== Fjoh_2536 (Copper-exporting ATPase), Flavobacterium johnsoniae ==

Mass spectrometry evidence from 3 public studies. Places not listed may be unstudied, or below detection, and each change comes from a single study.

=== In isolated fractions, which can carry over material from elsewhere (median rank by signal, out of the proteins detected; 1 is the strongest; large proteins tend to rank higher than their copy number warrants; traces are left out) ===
  cultured cells, soluble fraction; #140 of 2400 (1 study)
  cultured cells, outer membrane; #210 of 1800 (1 study)
  cultured cells, membranes; #210 of 1700 (2 studies, 61 to 360)

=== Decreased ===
  BamA depletion (aTC removed 6 h) vs BamA induced (with aTC) [membranes of Flavobacterium johnsoniae UW101 bamA depletion strain grown in CYE medium]: 2.5x (n=3)